== Rattus norvegicus Xrn1, 5'-3' exoribonuclease 1 [D4ABN8] ==

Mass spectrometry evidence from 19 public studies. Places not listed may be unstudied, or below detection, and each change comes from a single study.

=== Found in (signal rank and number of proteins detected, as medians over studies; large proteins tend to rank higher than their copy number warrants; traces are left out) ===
- INS-1 cells — rank 1200 of 5000 (1 study)
- frontal cortex — rank 2100 of 6700 (1 study)
- Sertoli cells — rank 1700 of 4400 (1 study)
- primitive heart tube — rank 2200 of 7100 (1 study)
- heart primordium — rank 2400 of 7200 (1 study)
- NR8383 cells — rank 2300 of 6000 (1 study)
- cardiomyocytes — rank 2400 of 5500 (1 study)
- cultured neuronal cells — rank 2600 of 6300 (1 study)
- heart — rank 2700 of 6700 (1 study)
- neurointermediate lobe of pituitary — rank 3100 of 7400 (2 studies, 2300 to 3900)
- INS-1E cells — rank 3800 of 10000 (1 study)
- hippocampus — rank 3900 of 8500 (2 studies, 3700 to 4100)
- spinal cord — rank 3900 of 7100 (1 study)
- kidney — rank 4400 of 7600 (2 studies, 4300 to 4500)
- bone marrow mesenchymal stromal cells — rank 4400 of 7300 (1 study)
- right atrium — rank 3900 of 5700 (1 study)
- left atrium — rank 3900 of 5600 (1 study)

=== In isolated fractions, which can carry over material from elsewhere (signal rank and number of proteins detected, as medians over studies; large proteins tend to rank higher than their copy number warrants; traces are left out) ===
- frontal cortex, synaptosomes — rank 2000 of 6700 (1 study)
- INS-1E cells, nucleus — rank 2700 of 9300 (1 study)

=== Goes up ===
- liver microsomal fraction of adult male Wistar rats; morphine (10 mg/kg daily, 10 days) vs saline control: 1.8x (n=3)

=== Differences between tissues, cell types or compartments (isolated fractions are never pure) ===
- Rattus norvegicus INS-1E cells; nucleus vs total lysate: 1.5x higher (n=3)